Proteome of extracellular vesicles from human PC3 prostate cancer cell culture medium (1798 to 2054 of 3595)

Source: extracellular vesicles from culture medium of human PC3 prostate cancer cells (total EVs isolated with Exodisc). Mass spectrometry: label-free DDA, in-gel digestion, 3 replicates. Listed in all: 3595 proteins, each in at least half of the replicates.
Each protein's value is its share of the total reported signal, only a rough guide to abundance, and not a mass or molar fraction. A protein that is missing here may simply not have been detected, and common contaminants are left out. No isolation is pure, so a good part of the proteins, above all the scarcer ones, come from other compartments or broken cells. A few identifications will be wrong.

Tumor protein D54 (TPD52L2) — 38 ppm
Prosaposin (PSAP) — 38 ppm, known location: lysosome and secreted
Protein HGH1 homolog (HGH1) — 38 ppm
Four and a half LIM domains protein 1 (FHL1) — 38 ppm, known location: cytoplasm and nucleus
Aflatoxin B1 aldehyde reductase member 2 (AKR7A2) — 38 ppm, known location: mitochondrion and Golgi
Sorting nexin-27 (SNX27) — 37 ppm, known location: early endosome membrane and cytoplasm
Coiled-coil domain-containing protein 88B (CCDC88B) — 37 ppm, known location: membrane and cytoplasm
Stromal membrane-associated protein 1 (SMAP1) — 37 ppm, known location: cell membrane
Protein tweety homolog 3 (TTYH3) — 37 ppm, known location: cell membrane
Lymphokine-activated killer T-cell-originated protein kinase (PBK) — 37 ppm
ER degradation-enhancing alpha-mannosidase-like protein 3 (EDEM3) — 37 ppm, known location: endoplasmic reticulum
Glutamine amidotransferase-like class 1 domain-containing protein 3B, mitochondrial (GATD3B) — 37 ppm, seen in 2 of 3
NudC domain-containing protein 1 (NUDCD1) — 37 ppm, known location: cytoplasm and nucleus
THO complex subunit 2 (THOC2) — 37 ppm, known location: nucleus and cytoplasm
DCN1-like protein 1 (DCUN1D1) — 37 ppm, known location: nucleus and cytoplasm
Growth arrest-specific protein 6 (GAS6) — 37 ppm, known location: secreted
Histone-binding protein RBBP4 (RBBP4) — 37 ppm, known location: nucleus and chromosome
Casein kinase II subunit beta (CSNK2B) — 37 ppm, known location: nucleus
Signal transducer and activator of transcription 3 (STAT3) — 37 ppm, known location: cytoplasm and nucleus
Polypeptide N-acetylgalactosaminyltransferase 6 (GALNT6) — 37 ppm, known location: Golgi
Pro-cathepsin H (CTSH) — 37 ppm, known location: lysosome
Ribosomal protein S6 kinase alpha-1 (RPS6KA1) — 37 ppm, known location: nucleus and cytoplasm
ADP-ribosylation factor-like protein 3 (ARL3) — 37 ppm, known location: Golgi and cytoplasm
U4/U6 small nuclear ribonucleoprotein Prp4 (PRPF4) — 37 ppm, known location: nucleus
TATA-binding protein-associated factor 172 (BTAF1) — 37 ppm, known location: nucleus
Transcriptional regulator ATRX (ATRX) — 37 ppm, known location: nucleus and chromosome
Adenylosuccinate synthetase isozyme 2 (ADSS2) — 37 ppm, known location: cytoplasm and mitochondrion
WD repeat-containing protein 91 (WDR91) — 37 ppm, known location: early endosome membrane and late endosome membrane
Programmed cell death protein 4 (PDCD4) — 37 ppm, known location: nucleus and cytoplasm
Hepatoma-derived growth factor (HDGF) — 37 ppm, known location: nucleus and cytoplasm
E3 UFM1-protein ligase 1 (UFL1) — 37 ppm, known location: endoplasmic reticulum and cytoplasm
Anoctamin-10 (ANO10) — 37 ppm, known location: cell membrane
Serine/arginine-rich splicing factor 6 (SRSF6) — 37 ppm, known location: nucleus
Eukaryotic translation initiation factor 1A, Y-chromosomal (EIF1AY) — 37 ppm, known location: cytoplasm
CD109 antigen (CD109) — 37 ppm, known location: cell membrane
Ran-binding protein 9 (RANBP9) — 37 ppm, known location: cytoplasm and nucleus
Beta-2-microglobulin (B2M) — 36 ppm, seen in 2 of 3, known location: secreted and cell surface
Regulator of chromosome condensation (RCC1) — 36 ppm, known location: nucleus and chromosome
U3 small nucleolar RNA-associated protein 4 homolog (UTP4) — 36 ppm, known location: nucleus and nucleolus
NADH dehydrogenase [ubiquinone] 1 alpha subcomplex subunit 9, mitochondrial (NDUFA9) — 36 ppm, known location: mitochondrion
Protein Hook homolog 2 (HOOK2) — 36 ppm, known location: cytoplasm and cytoskeleton
Lipolysis-stimulated lipoprotein receptor (LSR) — 36 ppm, known location: cell membrane and cell junction
DNA excision repair protein ERCC-6-like (ERCC6L) — 36 ppm, known location: chromosome and centromere
E3 ubiquitin-protein ligase HECTD1 (HECTD1) — 36 ppm
RNA 3'-terminal phosphate cyclase-like protein (RCL1) — 36 ppm, known location: nucleus and nucleolus
Zinc finger C3HC-type protein 1 (ZC3HC1) — 36 ppm, seen in 2 of 3, known location: nucleus
Midasin (MDN1) — 36 ppm, known location: nucleus and nucleolus
Protein transport protein Sec23A (SEC23A) — 36 ppm, known location: cytoplasmic vesicle and copii-coated vesicle membrane
Protein FAM162A (FAM162A) — 36 ppm, known location: mitochondrion
Apolipoprotein E (APOE) — 36 ppm, known location: secreted and extracellular space
5-oxoprolinase (OPLAH) — 36 ppm, known location: cytoplasm and cytosol
PRA1 family protein 3 (ARL6IP5) — 36 ppm, known location: endoplasmic reticulum and cell membrane
Zinc finger protein 217 (ZNF217) — 36 ppm, known location: nucleus
Ras-related GTP-binding protein C (RRAGC) — 36 ppm, known location: cytoplasm and nucleus
Methionine adenosyltransferase 2 subunit beta (MAT2B) — 36 ppm, seen in 2 of 3
CDGSH iron-sulfur domain-containing protein 1 (CISD1) — 36 ppm, known location: mitochondrion
TBC1 domain family member 9B (TBC1D9B) — 36 ppm, known location: membrane
[F-actin]-monooxygenase MICAL1 (MICAL1) — 36 ppm, known location: cytoplasm and cytoskeleton
SH3 and PX domain-containing protein 2B (SH3PXD2B) — 36 ppm, known location: cytoplasm and cell projection
Leukocyte elastase inhibitor (SERPINB1) — 36 ppm, known location: secreted and cytoplasm
Protein O-glucosyltransferase 1 (POGLUT1) — 36 ppm, seen in 2 of 3, known location: endoplasmic reticulum
Uridine-cytidine kinase 2 (UCK2) — 36 ppm
Follistatin (FST) — 35 ppm, known location: secreted and nucleus
2-methoxy-6-polyprenyl-1,4-benzoquinol methylase, mitochondrial (COQ5) — 35 ppm, known location: mitochondrion
YLP motif-containing protein 1 (YLPM1) — 35 ppm, known location: nucleus
Pre-mRNA-splicing factor SYF1 (XAB2) — 35 ppm, known location: nucleus
Single Ig IL-1-related receptor (SIGIRR) — 35 ppm, known location: membrane
Neurofibromin (NF1) — 35 ppm, known location: nucleus and nucleolus
Protein transport protein Sec24A (SEC24A) — 35 ppm, known location: cytoplasmic vesicle and copii-coated vesicle membrane
28S rRNA (cytosine(4447)-C(5))-methyltransferase (NOP2) — 35 ppm, known location: nucleus and nucleolus
Protoporphyrinogen oxidase (PPOX) — 35 ppm, known location: mitochondrion
Ankyrin repeat domain-containing protein 50 (ANKRD50) — 35 ppm, known location: endosome
Testin (TES) — 35 ppm, known location: cytoplasm and cell junction
Paraspeckle component 1 (PSPC1) — 35 ppm, known location: nucleus and nucleolus
Large ribosomal subunit protein eL28 (RPL28) — 35 ppm, known location: cytoplasm
Protein PALS2 (PALS2) — 35 ppm, known location: membrane
3-hydroxyisobutyryl-CoA hydrolase, mitochondrial (HIBCH) — 35 ppm, known location: mitochondrion
Protein YIPF6 (YIPF6) — 35 ppm, known location: Golgi
Ester hydrolase C11orf54 (C11orf54) — 35 ppm, known location: nucleus and cytoplasm
Hydroxymethylglutaryl-CoA synthase, cytoplasmic (HMGCS1) — 35 ppm, known location: cytoplasm
7-dehydrocholesterol reductase (DHCR7) — 35 ppm, known location: endoplasmic reticulum
Soluble calcium-activated nucleotidase 1 (CANT1) — 35 ppm, known location: endoplasmic reticulum and Golgi
Metaxin-1 (MTX1) — 35 ppm, known location: membrane and mitochondrion
Pyrroline-5-carboxylate reductase 3 (PYCR3) — 35 ppm, known location: cytoplasm
Vacuolar protein sorting-associated protein 11 homolog (VPS11) — 34 ppm, known location: endosome and late endosome membrane
DNA mismatch repair protein Msh2 (MSH2) — 34 ppm, known location: nucleus and chromosome
Vesicle-associated membrane protein-associated protein B/C (VAPB) — 34 ppm, seen in 2 of 3, known location: endoplasmic reticulum
Ras-related protein Ral-B (RALB) — 34 ppm, known location: cell membrane and midbody
Superkiller complex protein 8 (SKIC8) — 34 ppm, known location: nucleus and cytoplasm
Exostosin-2 (EXT2) — 34 ppm, known location: Golgi and endoplasmic reticulum
Glutathione S-transferase 3, mitochondrial (MGST3) — 34 ppm, seen in 2 of 3, known location: mitochondrion
Syntaxin-binding protein 2 (STXBP2) — 34 ppm
Solute carrier organic anion transporter family member 4A1 (SLCO4A1) — 34 ppm, seen in 2 of 3, known location: cell membrane
Proteasome activator complex subunit 3 (PSME3) — 34 ppm, known location: nucleus and cytoplasm
Threonine--tRNA ligase, mitochondrial (TARS2) — 34 ppm, known location: mitochondrion
Oligoribonuclease, mitochondrial (REXO2) — 34 ppm, seen in 2 of 3, known location: mitochondrion and cytoplasm
Spermine synthase (SMS) — 34 ppm
Gasdermin-D (GSDMD) — 34 ppm, known location: cytoplasm and cytosol
4-aminobutyrate aminotransferase, mitochondrial (ABAT) — 34 ppm, known location: mitochondrion
Serine/threonine-protein kinase PAK 4 (PAK4) — 34 ppm, known location: cytoplasm
Mitochondrial import inner membrane translocase subunit Tim21 (TIMM21) — 34 ppm, known location: mitochondrion
Rho GTPase-activating protein 35 (ARHGAP35) — 34 ppm, known location: cytoplasm and cytoskeleton
Cullin-4A (CUL4A) — 34 ppm
Protein canopy homolog 2 (CNPY2) — 34 ppm, known location: endoplasmic reticulum
ATP-binding cassette sub-family F member 3 (ABCF3) — 34 ppm
Protocadherin beta-13 (PCDHB13) — 34 ppm, known location: cell membrane
Sodium-coupled neutral amino acid symporter 2 (SLC38A2) — 33 ppm, known location: cell membrane
Adenosine deaminase (ADA) — 33 ppm, known location: cell membrane and cell junction
Acetyl-CoA acetyltransferase, cytosolic (ACAT2) — 33 ppm, known location: cytoplasm and cytosol
Ubiquitin recognition factor in ER-associated degradation protein 1 (UFD1) — 33 ppm, known location: nucleus and cytoplasm
MICOS complex subunit MIC19 (CHCHD3) — 33 ppm, known location: mitochondrion and cytoplasm
Holocytochrome c-type synthase (HCCS) — 33 ppm, known location: mitochondrion and membrane
Sorting nexin-1 (SNX1) — 33 ppm, known location: endosome membrane and Golgi
Bifunctional methylenetetrahydrofolate dehydrogenase/cyclohydrolase, mitochondrial (MTHFD2) — 33 ppm, known location: mitochondrion
Activating signal cointegrator 1 complex subunit 3 (ASCC3) — 33 ppm, known location: nucleus and cytoplasm
Large proline-rich protein BAG6 (BAG6) — 33 ppm, known location: cytoplasm and cytosol
Epidermal growth factor receptor substrate 15-like 1 (EPS15L1) — 33 ppm, known location: cell membrane and nucleus
Epsin-2 (EPN2) — 33 ppm, known location: cytoplasm and cytoplasmic vesicle
PDZ domain-containing protein GIPC1 (GIPC1) — 33 ppm, known location: cytoplasm and membrane
Glyoxylate reductase/hydroxypyruvate reductase (GRHPR) — 33 ppm
Nucleobindin-2 (NUCB2) — 33 ppm, known location: Golgi and membrane
Crooked neck-like protein 1 (CRNKL1) — 33 ppm, seen in 2 of 3, known location: nucleus
Large ribosomal subunit protein bL28m (MRPL28) — 33 ppm, known location: mitochondrion
Mannosyl-oligosaccharide 1,2-alpha-mannosidase IA (MAN1A1) — 33 ppm, known location: Golgi
Aldehyde dehydrogenase family 16 member A1 (ALDH16A1) — 33 ppm, seen in 2 of 3
Casein kinase II subunit alpha' (CSNK2A2) — 32 ppm, known location: nucleus and cytoplasm
RNA 3'-terminal phosphate cyclase (RTCA) — 32 ppm, known location: nucleus and nucleoplasm
Retinol dehydrogenase 10 (RDH10) — 32 ppm, known location: microsome membrane and endoplasmic reticulum
Cell growth-regulating nucleolar protein (LYAR) — 32 ppm, known location: nucleus and nucleolus
Hydroxyacylglutathione hydrolase, mitochondrial (HAGH) — 32 ppm, known location: mitochondrion and cytoplasm
Heat shock-related 70 kDa protein 2 (HSPA2) — 32 ppm, known location: cytoplasm and cytoskeleton
Putative hydrolase DDAH2 (DDAH2) — 32 ppm, known location: cytoplasm and mitochondrion
T-cell immunomodulatory protein (ITFG1) — 32 ppm, known location: secreted and membrane
Cytosolic arginine sensor for mTORC1 subunit 1 (CASTOR1) — 32 ppm, known location: cytoplasm and cytosol
Enoyl-CoA delta isomerase 2 (ECI2) — 32 ppm, known location: mitochondrion and peroxisome
Large ribosomal subunit protein eL13 (RPL13) — 32 ppm, known location: cytoplasm
Protein SGT1 homolog (SUGT1) — 32 ppm, known location: cytoplasm and nucleus
Histone H2AX (H2AX) — 32 ppm, known location: nucleus and chromosome
Unconventional myosin-XVIIIa (MYO18A) — 32 ppm, seen in 2 of 3, known location: Golgi and cytoplasm
Cadherin-1 (CDH1) — 32 ppm, known location: cell junction and adherens junction
Exosome complex component RRP41 (EXOSC4) — 32 ppm, known location: cytoplasm and nucleus
Collagen triple helix repeat-containing protein 1 (CTHRC1) — 32 ppm, known location: secreted and extracellular space
Protein XRP2 (RP2) — 32 ppm, known location: cell membrane and cell projection
Leucine-rich repeat flightless-interacting protein 1 (LRRFIP1) — 32 ppm, known location: nucleus and cytoplasm
Dynactin subunit 2 (DCTN2) — 32 ppm, known location: cytoplasm and cytoskeleton
RNA-binding protein FXR2 (FXR2) — 32 ppm, known location: cytoplasm and cytoplasmic ribonucleoprotein granule
KRR1 small subunit processome component homolog (KRR1) — 32 ppm, known location: nucleus and nucleolus
Histone deacetylase 3 (HDAC3) — 32 ppm, known location: nucleus and chromosome
Follistatin-related protein 1 (FSTL1) — 32 ppm, known location: secreted
Serine/threonine-protein kinase TBK1 (TBK1) — 32 ppm, seen in 2 of 3, known location: cytoplasm
Pancreatic adenocarcinoma up-regulated factor (ZG16B) — 32 ppm, known location: secreted and cytoplasm
Lipase maturation factor 2 (LMF2) — 32 ppm, known location: endoplasmic reticulum
Mini-chromosome maintenance complex-binding protein (MCMBP) — 32 ppm, known location: nucleus
RNA helicase aquarius (AQR) — 31 ppm, known location: nucleus and nucleoplasm
Endoplasmic reticulum lectin 1 (ERLEC1) — 31 ppm, known location: endoplasmic reticulum
Rho GTPase-activating protein 1 (ARHGAP1) — 31 ppm, known location: cytoplasm
LEM domain-containing protein 2 (LEMD2) — 31 ppm, known location: nucleus and cytoplasm
DNA ligase 3 (LIG3) — 31 ppm, known location: mitochondrion and nucleus
Bifunctional arginine demethylase and lysyl-hydroxylase JMJD6 (JMJD6) — 31 ppm, known location: nucleus and nucleoplasm
Large ribosomal subunit protein eL24 (RPL24) — 31 ppm, known location: cytoplasm
Ribonucleoside-diphosphate reductase subunit M2 B (RRM2B) — 31 ppm, known location: cytoplasm and nucleus
RNA-binding protein 25 (RBM25) — 31 ppm, known location: nucleus and cytoplasm
26S proteasome non-ATPase regulatory subunit 9 (PSMD9) — 31 ppm
5-hydroxymethyl-dUMP N-hydrolase (DNPH1) — 31 ppm, known location: cytoplasm and nucleus
Phosphoacetylglucosamine mutase (PGM3) — 31 ppm
Signal transducer and activator of transcription 2 (STAT2) — 31 ppm, known location: cytoplasm and nucleus
Stromal membrane-associated protein 2 (SMAP2) — 31 ppm, known location: cytoplasm
Striatin-3 (STRN3) — 31 ppm, known location: cytoplasm and membrane
Myeloperoxidase (MPO) — 31 ppm, known location: lysosome
Mitogen-activated protein kinase kinase kinase kinase 4 (MAP4K4) — 31 ppm, known location: cytoplasm
Proteasome assembly chaperone 2 (PSMG2) — 31 ppm, known location: nucleus
Histone H3.3 (H3-3A) — 31 ppm, known location: nucleus and chromosome
Glucosamine 6-phosphate N-acetyltransferase (GNPNAT1) — 31 ppm, known location: Golgi and endosome membrane
Core-binding factor subunit beta (CBFB) — 31 ppm, seen in 2 of 3, known location: nucleus
Syntaxin-4 (STX4) — 31 ppm, known location: cell membrane and cell projection
Long-chain fatty acid transport protein 4 (SLC27A4) — 31 ppm, known location: endoplasmic reticulum
UPF0696 protein C11orf68 (C11orf68) — 31 ppm, seen in 2 of 3
Large ribosomal subunit protein eL34 (RPL34) — 30 ppm, known location: cytoplasm and cytosol
Ankyrin repeat and MYND domain-containing protein 2 (ANKMY2) — 30 ppm, seen in 2 of 3, known location: cell projection and cilium
Epidermal growth factor receptor substrate 15 (EPS15) — 30 ppm, known location: cytoplasm and cell membrane
Glutaminyl-peptide cyclotransferase-like protein (QPCTL) — 30 ppm, known location: Golgi
Protein tyrosine phosphatase type IVA 1 (PTP4A1) — 30 ppm, known location: cell membrane and early endosome
Leucine-rich repeat and fibronectin type III domain-containing protein 1 (LRFN1) — 30 ppm, known location: membrane and synapse
Protein disulfide-isomerase TMX3 (TMX3) — 30 ppm, known location: endoplasmic reticulum
Translocating chain-associated membrane protein 1 (TRAM1) — 30 ppm, known location: endoplasmic reticulum
Stearoyl-CoA desaturase (SCD) — 30 ppm, known location: endoplasmic reticulum
ATP synthase peripheral stalk subunit d, mitochondrial (ATP5PD) — 30 ppm, known location: mitochondrion
Inner nuclear membrane protein Man1 (LEMD3) — 30 ppm, known location: nucleus
Switch-associated protein 70 (SWAP70) — 30 ppm, known location: cytoplasm and cell membrane
SEC23-interacting protein (SEC23IP) — 30 ppm, known location: cytoplasmic vesicle and copii-coated vesicle membrane
Small ribosomal subunit protein eS24 (RPS24) — 30 ppm, known location: cytoplasm and nucleus
Selenoprotein P (SELENOP) — 30 ppm, known location: secreted
Thioredoxin domain-containing protein 9 (TXNDC9) — 30 ppm, known location: cytoplasm and nucleus
Mitochondrial dicarboxylate carrier (SLC25A10) — 30 ppm, seen in 2 of 3, known location: mitochondrion
DnaJ homolog subfamily C member 11 (DNAJC11) — 30 ppm, known location: mitochondrion
Insulin receptor (INSR) — 30 ppm, seen in 2 of 3, known location: cell membrane and late endosome
ATP-binding cassette sub-family B member 6 (ABCB6) — 30 ppm, known location: cell membrane and mitochondrion
Core histone macro-H2A.2 (MACROH2A2) — 30 ppm, known location: nucleus and chromosome
NADH dehydrogenase [ubiquinone] 1 beta subcomplex subunit 10 (NDUFB10) — 30 ppm, known location: mitochondrion
Nucleolar protein 14 (NOP14) — 30 ppm, known location: nucleus and nucleolus
45 kDa calcium-binding protein (SDF4) — 30 ppm, known location: Golgi and cytoplasm
Phospholipase A-2-activating protein (PLAA) — 30 ppm, known location: nucleus and cytoplasm
E3 ubiquitin-protein ligase LRSAM1 (LRSAM1) — 30 ppm, known location: cytoplasm
Ubiquitin-like-conjugating enzyme ATG3 (ATG3) — 30 ppm, known location: cytoplasm
Mothers against decapentaplegic homolog 2 (SMAD2) — 30 ppm, known location: cytoplasm and nucleus
Tumor protein p53-inducible protein 11 (TP53I11) — 30 ppm, seen in 2 of 3, known location: membrane
Serine/threonine-protein phosphatase PP1-gamma catalytic subunit (PPP1CC) — 30 ppm, seen in 2 of 3, known location: cytoplasm and nucleus
Junctional adhesion molecule A (F11R) — 30 ppm, seen in 2 of 3, known location: cell junction and tight junction
Ankyrin repeat domain-containing protein 17 (ANKRD17) — 29 ppm, known location: cytoplasm and nucleus
Serine/arginine-rich splicing factor 5 (SRSF5) — 29 ppm, known location: nucleus
Epithelial cell adhesion molecule (EPCAM) — 29 ppm, known location: lateral cell membrane and cell junction
Guanylate kinase (GUK1) — 29 ppm, known location: photoreceptor inner segment and cytoplasm
Centromere/kinetochore protein zw10 homolog (ZW10) — 29 ppm, known location: cytoplasm and endoplasmic reticulum
Mitochondrial import inner membrane translocase subunit Tim29 (TIMM29) — 29 ppm, known location: mitochondrion
Rabankyrin-5 (ANKFY1) — 29 ppm, known location: cytoplasm and endosome membrane
tRNA (34-2'-O)-methyltransferase regulator WDR6 (WDR6) — 29 ppm, known location: cytoplasm
Focal adhesion kinase 1 (PTK2) — 29 ppm, known location: cell junction and focal adhesion
3-hydroxyisobutyrate dehydrogenase, mitochondrial (HIBADH) — 29 ppm, known location: mitochondrion
Nuclear pore complex protein Nup214 (NUP214) — 29 ppm, known location: nucleus and nuclear pore complex
Sucrase-isomaltase, intestinal (SI) — 29 ppm, known location: apical cell membrane
Serine/threonine-protein kinase OSR1 (OXSR1) — 29 ppm, known location: cytoplasm
Methylcrotonoyl-CoA carboxylase beta chain, mitochondrial (MCCC2) — 29 ppm, known location: mitochondrion
Calcium-binding protein 39-like (CAB39L) — 29 ppm
CDGSH iron-sulfur domain-containing protein 2 (CISD2) — 29 ppm, known location: endoplasmic reticulum and mitochondrion
Ubiquitin-conjugating enzyme E2 E3 (UBE2E3) — 29 ppm, known location: nucleus and cytoplasm
Protein DDI1 homolog 2 (DDI2) — 29 ppm, known location: cytoplasm and cytosol
Cell division cycle and apoptosis regulator protein 1 (CCAR1) — 29 ppm, known location: cytoplasm and perinuclear region
Peroxisomal membrane protein 11C (PEX11G) — 29 ppm, known location: peroxisome
LRP chaperone MESD (MESD) — 29 ppm, known location: endoplasmic reticulum
Ubiquitin domain-containing protein 1 (UBTD1) — 29 ppm
mRNA turnover protein 4 homolog (MRTO4) — 29 ppm, known location: nucleus and nucleolus
Cilia- and flagella-associated protein 20 (CFAP20) — 29 ppm, known location: nucleus and cytoplasm
Ubiquitin-protein ligase E3C (UBE3C) — 29 ppm
Translation initiation factor eIF2B subunit delta (EIF2B4) — 29 ppm, known location: cytoplasm and cytosol
Multivesicular body subunit 12B (MVB12B) — 29 ppm, known location: endosome and late endosome membrane
Sphingomyelin phosphodiesterase (SMPD1) — 29 ppm, known location: lysosome and lipid droplet
Reelin (RELN) — 29 ppm, known location: secreted and extracellular space
Isocitrate dehydrogenase [NAD] subunit beta, mitochondrial (IDH3B) — 29 ppm, known location: mitochondrion
SWI/SNF-related matrix-associated actin-dependent regulator of chromatin subfamily A member 4 (SMARCA4) — 29 ppm, known location: nucleus
Secretory carrier-associated membrane protein 1 (SCAMP1) — 28 ppm, known location: Golgi and recycling endosome membrane
Phosphoglucomutase-like protein 5 (PGM5) — 28 ppm, known location: cell junction and adherens junction
Cyclin-dependent kinase 4 (CDK4) — 28 ppm, known location: cytoplasm and nucleus
Golgin subfamily A member 2 (GOLGA2) — 28 ppm, known location: Golgi and endoplasmic reticulum
Isocitrate dehydrogenase [NAD] subunit alpha, mitochondrial (IDH3A) — 28 ppm, seen in 2 of 3, known location: mitochondrion
Serine/arginine-rich splicing factor 7 (SRSF7) — 28 ppm, known location: nucleus and cytoplasm
Protein NDRG2 (NDRG2) — 28 ppm, known location: cytoplasm and perinuclear region
Condensin complex subunit 1 (NCAPD2) — 28 ppm, known location: nucleus and cytoplasm
Gamma-tubulin complex component 2 (TUBGCP2) — 28 ppm, known location: cytoplasm and cytoskeleton
Gem-associated protein 4 (GEMIN4) — 28 ppm, known location: cytoplasm and nucleus
Protein SCO1 homolog, mitochondrial (SCO1) — 28 ppm, known location: mitochondrion
Protein arginine N-methyltransferase 6 (PRMT6) — 28 ppm, known location: nucleus
FAD synthase (FLAD1) — 28 ppm, known location: mitochondrion and cytoplasm
Kinesin-like protein KIF11 (KIF11) — 28 ppm, known location: cytoplasm and cytoskeleton
H/ACA ribonucleoprotein complex subunit DKC1 (DKC1) — 28 ppm, known location: nucleus and nucleolus
Glycerol-3-phosphate dehydrogenase 1-like protein (GPD1L) — 28 ppm, known location: cytoplasm
ATP-dependent RNA helicase DDX3Y (DDX3Y) — 28 ppm, known location: cytoplasm and nucleus
Golgi resident protein GCP60 (ACBD3) — 28 ppm, known location: Golgi and mitochondrion